== Danio rerio flnb – Filamin-B isoform X1 ==

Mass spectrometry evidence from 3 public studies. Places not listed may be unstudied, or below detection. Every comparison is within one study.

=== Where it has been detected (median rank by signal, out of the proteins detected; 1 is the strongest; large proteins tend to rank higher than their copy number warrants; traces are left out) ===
- liver: rank 840 of 5200 (1 study)
- embryo: rank 1300 of 7700 (1 study)
- atrium: rank 1700 of 5300 (1 study)